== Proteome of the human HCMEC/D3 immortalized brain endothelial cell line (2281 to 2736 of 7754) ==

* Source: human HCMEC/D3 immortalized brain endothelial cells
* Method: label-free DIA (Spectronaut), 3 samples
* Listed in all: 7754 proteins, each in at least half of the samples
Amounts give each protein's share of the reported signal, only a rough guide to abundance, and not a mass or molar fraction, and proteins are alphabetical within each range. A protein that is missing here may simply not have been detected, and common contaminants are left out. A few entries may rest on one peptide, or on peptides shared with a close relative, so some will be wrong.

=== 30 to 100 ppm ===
gene,protein name
AAK1,AP2-associated protein kinase 1
ABHD10,"Palmitoyl-protein thioesterase ABHD10, mitochondrial"
ACOX1,Peroxisomal acyl-coenzyme A oxidase 1
ADAM10,Disintegrin and metalloproteinase domain-containing protein 10
ADNP,Activity-dependent neuroprotector homeobox protein
AHCYL1,S-adenosylhomocysteine hydrolase-like protein 1
ALDH1B1,"Aldehyde dehydrogenase X, mitochondrial"
ALG1,Chitobiosyldiphosphodolichol beta-mannosyltransferase
ALMS1,Centrosome-associated protein ALMS1
ANKLE2,Ankyrin repeat and LEM domain-containing protein 2
ANKRD17,Ankyrin repeat domain-containing protein 17
AP1S1,AP-1 complex subunit sigma-1A
AP1S3,AP-1 complex subunit sigma-3
AP3B1,AP-3 complex subunit beta-1
APP,Amyloid-beta precursor protein
APPL1,DCC-interacting protein 13-alpha
ARFGAP2,ADP-ribosylation factor GTPase-activating protein 2
ARFIP1,Arfaptin-1
ARHGAP1,Rho GTPase-activating protein 1
ARHGAP5,Rho GTPase-activating protein 5
ARHGEF2,Rho guanine nucleotide exchange factor 2
ARID1A,AT-rich interactive domain-containing protein 1A
ARL6IP4,ADP-ribosylation factor-like protein 6-interacting protein 4
ASF1B,Histone chaperone ASF1B
ASH2L,Set1/Ash2 histone methyltransferase complex subunit ASH2
ATAD2,ATPase family AAA domain-containing protein 2
ATG7,Ubiquitin-like modifier-activating enzyme ATG7
ATOX1,Copper transport protein ATOX1
ATP11C,Phospholipid-transporting ATPase IG
ATP6V0A1,V-type proton ATPase 116 kDa subunit a 1
ATP6V1E1,V-type proton ATPase subunit E 1
ATRX,Transcriptional regulator ATRX
AXDND1,Axonemal dynein light chain domain-containing protein 1
B4GALT6,"Beta-1,4-galactosyltransferase 6"
BACC1,BPTF-associated chromatin complex component 1
BCL7C,B-cell CLL/lymphoma 7 protein family member C
BID,BH3-interacting domain death agonist
BLM,RecQ-like DNA helicase BLM
BRI3BP,BRI3-binding protein
BROX,BRO1 domain-containing protein BROX
BYSL,Bystin
C1orf122,Uncharacterized protein C1orf122
CARS1,"Cysteine--tRNA ligase, cytoplasmic"
CASP3,Caspase-3
CASP8,Caspase-8
CAT,Catalase
CC2D1A,Coiled-coil and C2 domain-containing protein 1A
CCDC12,Coiled-coil domain-containing protein 12
CCDC22,Coiled-coil domain-containing protein 22
CCDC88A,Girdin
CCNB1,G2/mitotic-specific cyclin-B1
CCNH,Cyclin-H
CDA,Cytidine deaminase
CDC123,Translation initiation factor eIF2 assembly protein
CDC6,Cell division control protein 6 homolog
CDCA5,Sororin
CDCP1,CUB domain-containing protein 1
CDK12,Cyclin-dependent kinase 12
CDK4,Cyclin-dependent kinase 4
CDK5RAP3,CDK5 regulatory subunit-associated protein 3
CDS2,Phosphatidate cytidylyltransferase 2
CENPV,Centromere protein V
CEP170,Centrosomal protein of 170 kDa
CGGBP1,CGG triplet repeat-binding protein 1
CHD1,Chromodomain-helicase-DNA-binding protein 1
CHMP1A,Charged multivesicular body protein 1a
CHMP2A,Charged multivesicular body protein 2a
CHORDC1,Cysteine and histidine-rich domain-containing protein 1
CHTOP,Chromatin target of PRMT1 protein
CIT,Citron Rho-interacting kinase
CKAP2,Cytoskeleton-associated protein 2
CLCC1,Chloride channel CLIC-like protein 1
CLIP1,CAP-Gly domain-containing linker protein 1
CLPTM1L,Lipid scramblase CLPTM1L
CLPX,"ATP-dependent clpX-like chaperone, mitochondrial"
CLTCL1,Clathrin heavy chain 2
CNOT3,CCR4-NOT transcription complex subunit 3
COPG2,Coatomer subunit gamma-2
COX6B1,Cytochrome c oxidase subunit 6B1
CPNE8,Copine-8
CPOX,"Oxygen-dependent coproporphyrinogen-III oxidase, mitochondrial"
CPT2,"Carnitine O-palmitoyltransferase 2, mitochondrial"
CSK,Tyrosine-protein kinase CSK
CTNNBL1,Beta-catenin-like protein 1
CTR9,RNA polymerase-associated protein CTR9 homolog
CUL3,Cullin-3
CUL4A,Cullin-4A
CWC15,Spliceosome-associated protein CWC15 homolog
CYB5A,Cytochrome b5
CYP2U1,Cytochrome P450 2U1
CYTH1,Cytohesin-1
DCAF7,DDB1- and CUL4-associated factor 7
DCTN3,Dynactin subunit 3
DCTN4,Dynactin subunit 4
DDX20,Probable ATP-dependent RNA helicase DDX20
DDX24,ATP-dependent RNA helicase DDX24
DHODH,"Dihydroorotate dehydrogenase (quinone), mitochondrial"
DHPS,Deoxyhypusine synthase
DIAPH2,Protein diaphanous homolog 2
DIMT1,Dimethyladenosine transferase
DIP2A,Disco-interacting protein 2 homolog A
DLG1,Disks large homolog 1
DLGAP5,Disks large-associated protein 5
DMAP1,DNA methyltransferase 1-associated protein 1
DNAJB6,DnaJ homolog subfamily B member 6
DNTTIP2,Deoxynucleotidyltransferase terminal-interacting protein 2
DOCK5,Dedicator of cytokinesis protein 5
DOCK9,Dedicator of cytokinesis protein 9
DOHH,Deoxyhypusine hydroxylase
DOK1,Docking protein 1
DPF2,Zinc finger protein ubi-d4
DRAP1,Dr1-associated corepressor
DRG2,Developmentally-regulated GTP-binding protein 2
DUSP23,Dual specificity protein phosphatase 23
EBP,"3-beta-hydroxysteroid-Delta(8),Delta(7)-isomerase"
ECHDC1,Ethylmalonyl-CoA decarboxylase
EEA1,Early endosome antigen 1
EFEMP1,EGF-containing fibulin-like extracellular matrix protein 1
EIF2B1,Translation initiation factor eIF2B subunit alpha
EIF2B3,Translation initiation factor eIF2B subunit gamma
EIF2B4,Translation initiation factor eIF2B subunit delta
ELAC2,Zinc phosphodiesterase ELAC protein 2
ELP1,Elongator complex protein 1
EMC3,ER membrane protein complex subunit 3
EML4,Echinoderm microtubule-associated protein-like 4
ENY2,Transcription and mRNA export factor ENY2
EPG5,Ectopic P granules protein 5 homolog
EPHX1,Epoxide hydrolase 1
ERAP1,Endoplasmic reticulum aminopeptidase 1
ERMP1,Endoplasmic reticulum metallopeptidase 1
ESYT2,Extended synaptotagmin-2
EXOSC1,Exosome complex component CSL4
F11R,Junctional adhesion molecule A
FAHD1,"Oxaloacetate tautomerase FAHD1, mitochondrial"
FAM91A1,Protein FAM91A1
FAM98A,Protein FAM98A
FAR1,Fatty acyl-CoA reductase 1
FGD4,"FYVE, RhoGEF and PH domain-containing protein 4"
FHOD1,FH1/FH2 domain-containing protein 1
FKBP11,Peptidyl-prolyl cis-trans isomerase FKBP11
FKBP9,Peptidyl-prolyl cis-trans isomerase FKBP9
FLVCR2,Choline/ethanolamine transporter FLVCR2
FOXK1,Forkhead box protein K1
FRMD6,FERM domain-containing protein 6
FRYL,Protein furry homolog-like
FTSJ1,tRNA (cytidine(32)/guanosine(34)-2'-O)-methyltransferase
GAK,Cyclin-G-associated kinase
GALE,UDP-glucose 4-epimerase
GALK1,Galactokinase
GATD1,Glutamine amidotransferase-like class 1 domain-containing protein 1
GEMIN8,Gem-associated protein 8
GGH,Gamma-glutamyl hydrolase
GHITM,Growth hormone-inducible transmembrane protein
GLIPR2,Golgi-associated plant pathogenesis-related protein 1
GMEB2,Glucocorticoid modulatory element-binding protein 2
GNL3,Guanine nucleotide-binding protein-like 3
GOLGA2,Golgin subfamily A member 2
GOLGB1,Golgin subfamily B member 1
GSDMA,Gasdermin-A
GSK3B,Glycogen synthase kinase-3 beta
GUK1,Guanylate kinase
HABP4,Intracellular hyaluronan-binding protein 4
HEXIM1,Protein HEXIM1
HGH1,Protein HGH1 homolog
HINT2,Adenosine 5'-monophosphoramidase HINT2
HMGCL,"Hydroxymethylglutaryl-CoA lyase, mitochondrial"
HNRNPLL,Heterogeneous nuclear ribonucleoprotein L-like
HOPX,Homeodomain-only protein
HPF1,Histone PARylation factor 1
HS1BP3,HCLS1-binding protein 3
HSPA14,Heat shock 70 kDa protein 14
HTRA2,"Serine protease HTRA2, mitochondrial"
IDH2,"Isocitrate dehydrogenase [NADP], mitochondrial"
IER3IP1,Immediate early response 3-interacting protein 1
IFI35,Interferon-induced 35 kDa protein
IFT25,Intraflagellar transport protein 25 homolog
IK,Protein Red
IKBKG,NF-kappa-B essential modulator
IRF2BP2,Interferon regulatory factor 2-binding protein 2
IST1,IST1 homolog
ITGA6,Integrin alpha-6
ITGAV,Integrin alpha-V
ITPR3,"Inositol 1,4,5-trisphosphate-gated calcium channel ITPR3"
ITSN1,Intersectin-1
IVD,"Isovaleryl-CoA dehydrogenase, mitochondrial"
JAK1,Tyrosine-protein kinase JAK1
KDM3B,Lysine-specific demethylase 3B
KIFBP,KIF-binding protein
KPNA5,Importin subunit alpha-6
KPNA7,Importin subunit alpha-8
KRI1,Protein KRI1 homolog
LCLAT1,Lysocardiolipin acyltransferase 1
LEMD2,LEM domain-containing protein 2
LIG1,DNA ligase 1
LMAN2L,VIP36-like protein
LMF2,Lipase maturation factor 2
LNPK,Endoplasmic reticulum junction formation protein lunapark
LPCAT1,Lysophosphatidylcholine acyltransferase 1
LRRC40,Leucine-rich repeat-containing protein 40
LRRC57,Leucine-rich repeat-containing protein 57
LRRC8A,Volume-regulated anion channel subunit LRRC8A
LRRC8C,Volume-regulated anion channel subunit LRRC8C
LSM14A,Protein LSM14 homolog A
LSM4,U6 snRNA-associated Sm-like protein LSm4
LUC7L,Putative RNA-binding protein Luc7-like 1
LYRM7,Complex III assembly factor LYRM7
MAD1L1,Mitotic spindle assembly checkpoint protein MAD1
MAD2L1,Mitotic spindle assembly checkpoint protein MAD2A
MAP1S,Microtubule-associated protein 1S
MAPK14,Mitogen-activated protein kinase 14
MBNL1,Muscleblind-like protein 1
MBP,Myelin basic protein
MCCC2,"Methylcrotonoyl-CoA carboxylase beta chain, mitochondrial"
MEA1,Male-enhanced antigen 1
MEAK7,MTOR-associated protein MEAK7
MFAP1,Microfibrillar-associated protein 1
MGARP,Protein MGARP
MIEN1,Migration and invasion enhancer 1
MLH3,DNA mismatch repair protein Mlh3
MMP24OS,Protein MMP24OS
MPI,Mannose-6-phosphate isomerase
MPRIP,Myosin phosphatase Rho-interacting protein
MPST,3-mercaptopyruvate sulfurtransferase
MRPL13,Large ribosomal subunit protein uL13m
MRPL2,Large ribosomal subunit protein uL2m
MRPL28,Large ribosomal subunit protein bL28m
MRPL3,Large ribosomal subunit protein uL3m
MRPL38,Large ribosomal subunit protein mL38
MRPL39,Large ribosomal subunit protein mL39
MRPL4,Large ribosomal subunit protein uL4m
MRPL44,Large ribosomal subunit protein mL44
MRPS22,Small ribosomal subunit protein mS22
MRPS30,Large ribosomal subunit protein mL65
MRPS6,Small ribosomal subunit protein bS6m
MRRF,"Ribosome-recycling factor, mitochondrial"
MSMO1,Methylsterol monooxygenase 1
MT-ATP6,ATP synthase F(0) complex subunit a
MTCL2,Microtubule cross-linking factor 2
MTHFD1L,"Monofunctional C1-tetrahydrofolate synthase, mitochondrial"
MTOR,Serine/threonine-protein kinase mTOR
MTREX,Exosome RNA helicase MTR4
MTX2,Metaxin-2
MVK,Mevalonate kinase
MYD88,Myeloid differentiation primary response protein MyD88
MYO5A,Unconventional myosin-Va
MYO6,Unconventional myosin-VI
MYO9B,Unconventional myosin-IXb
NAA10,N-alpha-acetyltransferase 10
NAA25,"N-alpha-acetyltransferase 25, NatB auxiliary subunit"
NAA30,N-alpha-acetyltransferase 30
NBAS,NBAS subunit of NRZ tethering complex
NCAPG2,Condensin-2 complex subunit G2
NCK1,SH2/SH3 adapter protein NCK1
NDUFA5,NADH dehydrogenase [ubiquinone] 1 alpha subcomplex subunit 5
NDUFA9,"NADH dehydrogenase [ubiquinone] 1 alpha subcomplex subunit 9, mitochondrial"
NDUFB3,NADH dehydrogenase [ubiquinone] 1 beta subcomplex subunit 3
NDUFB6,NADH dehydrogenase [ubiquinone] 1 beta subcomplex subunit 6
NECAP1,Adaptin ear-binding coat-associated protein 1
NEDD4,E3 ubiquitin-protein ligase NEDD4
NEFH,Neurofilament heavy polypeptide
NEK7,Serine/threonine-protein kinase Nek7
NELFE,Negative elongation factor E
NFE2L3,Nuclear factor erythroid 2-related factor 3
NIF3L1,NIF3-like protein 1
NIPBL,Nipped-B-like protein
NMT2,Glycylpeptide N-tetradecanoyltransferase 2
NOL6,Nucleolar protein 6
NOL9,Polynucleotide 5'-hydroxyl-kinase NOL9
NSL1,Kinetochore-associated protein NSL1 homolog
NT5DC1,5'-nucleotidase domain-containing protein 1
NTMT1,N-terminal Xaa-Pro-Lys N-methyltransferase 1
NUBP2,Cytosolic Fe-S cluster assembly factor NUBP2
NUCB1,Nucleobindin-1
NUCKS1,Nuclear ubiquitous casein and cyclin-dependent kinase substrate 1
NUDT2,Bis(5'-nucleosyl)-tetraphosphatase [asymmetrical]
NUMB,Protein numb homolog
NUP153,Nuclear pore complex protein Nup153
NUP160,Nuclear pore complex protein Nup160
NUP43,Nucleoporin Nup43
NUP54,Nucleoporin p54
NUP58,Nucleoporin p58/p45
NUP85,Nuclear pore complex protein Nup85
NXT1,NTF2-related export protein 1
OCLN,Occludin
OGA,Protein O-GlcNAcase
OGFR,Opioid growth factor receptor
OPA1,"Dynamin-like GTPase OPA1, mitochondrial"
OPTN,Optineurin
OSBPL8,Oxysterol-binding protein-related protein 8
OSTF1,Osteoclast-stimulating factor 1
OTUD6B,Deubiquitinase OTUD6B
PALS1,Protein PALS1
PAPSS2,Bifunctional 3'-phosphoadenosine 5'-phosphosulfate synthase 2
PARG,Poly(ADP-ribose) glycohydrolase
PBRM1,Protein polybromo-1
PCLAF,PCNA-associated factor
PDE12,"2',5'-phosphodiesterase 12"
PDS5B,Sister chromatid cohesion protein PDS5 homolog B
PEX14,Peroxisomal membrane protein PEX14
PHF10,PHD finger protein 10
PHF6,PHD finger protein 6
PIGT,GPI-anchor transamidase component PIGT
PKN1,Serine/threonine-protein kinase N1
PLPBP,Pyridoxal phosphate homeostasis protein
PLRG1,Pleiotropic regulator 1
PMVK,Phosphomevalonate kinase
PNPO,Pyridoxine-5'-phosphate oxidase
POLE,DNA polymerase epsilon catalytic subunit A
POLR2E,"DNA-directed RNA polymerases I, II, and III subunit RPABC1"
POP1,Ribonucleases P/MRP protein subunit POP1
POP7,Ribonuclease P protein subunit p20
PPAN,Suppressor of SWI4 1 homolog
PPAT,Amidophosphoribosyltransferase
PPFIBP1,Liprin-beta-1
PPIL3,Peptidyl-prolyl cis-trans isomerase-like 3
PPIL4,Peptidyl-prolyl cis-trans isomerase-like 4
PPP4R3B,Serine/threonine-protein phosphatase 4 regulatory subunit 3B
PRAF2,PRA1 family protein 2
PRKAA1,5'-AMP-activated protein kinase catalytic subunit alpha-1
PRKCA,Protein kinase C alpha type
PRKRA,Interferon-inducible double-stranded RNA-dependent protein kinase activator A
PRPSAP2,Phosphoribosyl pyrophosphate synthase-associated protein 2
PRR11,Proline-rich protein 11
PSME3IP1,PSME3-interacting protein
PSMG1,Proteasome assembly chaperone 1
PSMG2,Proteasome assembly chaperone 2
PTK7,Inactive tyrosine-protein kinase 7
PTPN14,Tyrosine-protein phosphatase non-receptor type 14
PTPN23,Tyrosine-protein phosphatase non-receptor type 23
PTPRA,Receptor-type tyrosine-protein phosphatase alpha
PUM3,Pumilio homolog 3
Q6ZSR9,Uncharacterized protein FLJ45252
RAB11FIP5,Rab11 family-interacting protein 5
RAB13,Ras-related protein Rab-13
RAB22A,Ras-related protein Rab-22A
RAB27A,Ras-related protein Rab-27A
RAB3GAP2,Rab3 GTPase-activating protein non-catalytic subunit
RABL3,Rab-like protein 3
RAD21,Double-strand-break repair protein rad21 homolog
RANBP3,Ran-binding protein 3
RASAL2,Ras GTPase-activating protein nGAP
RCL1,RNA 3'-terminal phosphate cyclase-like protein
REEP3,Receptor expression-enhancing protein 3
RELCH,RAB11-binding protein RELCH
REPS1,RalBP1-associated Eps domain-containing protein 1
RIGI,Antiviral innate immune response receptor RIG-I
RNF40,E3 ubiquitin-protein ligase BRE1B
RO60,RNA-binding protein RO60
ROCK2,Rho-associated protein kinase 2
ROGDI,Protein rogdi homolog
ROMO1,Reactive oxygen species modulator 1
RP2,Protein XRP2
RPAP1,RNA polymerase II-associated protein 1
RPAP3,RNA polymerase II-associated protein 3
RPS6KA1,Ribosomal protein S6 kinase alpha-1
SAAL1,Protein SAAL1
SAFB,Scaffold attachment factor B1
SAP30BP,SAP30-binding protein
SCD,Stearoyl-CoA desaturase
SCO1,"Protein SCO1 homolog, mitochondrial"
SCRIB,Protein scribble homolog
SDF2L1,Stromal cell-derived factor 2-like protein 1
SEC24A,Protein transport protein Sec24A
SEC63,Translocation protein SEC63 homolog
SEH1L,Nucleoporin SEH1
SERPINB9,Serpin B9
SIGMAR1,Sigma non-opioid intracellular receptor 1
SLC20A1,Sodium-dependent phosphate transporter 1
SLC27A4,Long-chain fatty acid transport protein 4
SLC2A1,"Solute carrier family 2, facilitated glucose transporter member 1"
SLC30A7,Zinc transporter 7
SMARCA4,SWI/SNF-related matrix-associated actin-dependent regulator of chromatin subfamily A member 4
SMU1,WD40 repeat-containing protein SMU1
SNX9,Sorting nexin-9
SORBS2,Sorbin and SH3 domain-containing protein 2
SPAG7,Sperm-associated antigen 7
SPART,Spartin
SREK1,Splicing regulatory glutamine/lysine-rich protein 1
SRGAP2,SLIT-ROBO Rho GTPase-activating protein 2
SRGN,Serglycin
SRP54,Signal recognition particle subunit SRP54
SSU72,RNA polymerase II subunit A C-terminal domain phosphatase SSU72
STAG2,Cohesin subunit SA-2
STAM2,Signal transducing adapter molecule 2
STAT3,Signal transducer and activator of transcription 3
STIM1,Stromal interaction molecule 1
STK10,Serine/threonine-protein kinase 10
STK38,Serine/threonine-protein kinase 38
STRN3,Striatin-3
STX4,Syntaxin-4
SUGP2,SURP and G-patch domain-containing protein 2
SUN2,SUN domain-containing protein 2
SUPT6H,Transcription elongation factor SPT6
SUPV3L1,"ATP-dependent RNA helicase SUPV3L1, mitochondrial"
SURF4,Surfeit locus protein 4
SZRD1,SUZ RNA-binding domain-containing
TACC1,Transforming acidic coiled-coil-containing protein 1
TACC3,Transforming acidic coiled-coil-containing protein 3
TAP1,Antigen peptide transporter 1
TARS2,"Threonine--tRNA ligase, mitochondrial"
TBC1D8B,TBC1 domain family member 8B
TBCC,Tubulin-specific chaperone C
TBCD,Tubulin-specific chaperone D
TEX264,Testis-expressed protein 264
TFCP2,Alpha-globin transcription factor CP2
THBS1,Thrombospondin-1
THOC1,THO complex subunit 1
TLN2,Talin-2
TM9SF4,Transmembrane 9 superfamily member 4
TMED2,Transmembrane emp24 domain-containing protein 2
TMED7,Transmembrane emp24 domain-containing protein 7
TMEM123,Porimin
TMEM30A,Cell cycle control protein 50A
TMEM41B,Transmembrane protein 41B
TMF1,TATA element modulatory factor
TOM1L2,TOM1-like protein 2
TOMM20,Mitochondrial import receptor subunit TOM20 homolog
TOR1AIP2,Torsin-1A-interacting protein 2
TPMT,Thiopurine S-methyltransferase
TRAPPC3,Trafficking protein particle complex subunit 3
TRNT1,"CCA tRNA nucleotidyltransferase 1, mitochondrial"
TSEN34,tRNA-splicing endonuclease subunit Sen34
TSNAX,Translin-associated protein X
TXLNG,Gamma-taxilin
TXN2,"Thioredoxin, mitochondrial"
UBA3,NEDD8-activating enzyme E1 catalytic subunit
UBE2T,Ubiquitin-conjugating enzyme E2 T
UBE3C,Ubiquitin-protein ligase E3C
UBL4A,Ubiquitin-like protein 4A
UBR7,Putative E3 ubiquitin-protein ligase UBR7
UFSP2,Ufm1-specific protease 2
UGCG,Ceramide glucosyltransferase
UHRF2,E3 ubiquitin-protein ligase UHRF2
UNC93B1,Protein unc-93 homolog B1
USP24,Ubiquitin carboxyl-terminal hydrolase 24
USP4,Ubiquitin carboxyl-terminal hydrolase 4
USP9X,Ubiquitin carboxyl-terminal hydrolase 9X
UTP18,U3 small nucleolar RNA-associated protein 18 homolog
VKORC1L1,Vitamin K epoxide reductase complex subunit 1-like protein 1
VPS11,Vacuolar protein sorting-associated protein 11 homolog
VPS13A,Intermembrane lipid transfer protein VPS13A
VPS16,Vacuolar protein sorting-associated protein 16 homolog
VPS4B,Vacuolar protein sorting-associated protein 4B
VPS52,Vacuolar protein sorting-associated protein 52 homolog
VTI1B,Vesicle transport through interaction with t-SNAREs homolog 1B
WDHD1,WD repeat and HMG-box DNA-binding protein 1
WDR12,Ribosome biogenesis protein WDR12
WDR46,WD repeat-containing protein 46
WDR74,WD repeat-containing protein 74
XRCC4,DNA repair protein XRCC4
YAP1,Transcriptional coactivator YAP1
YARS2,"Tyrosine--tRNA ligase, mitochondrial"
YKT6,Synaptobrevin homolog YKT6
ZNF428,Zinc finger protein 428
ZNF638,Zinc finger protein 638
ZNRD2,Protein ZNRD2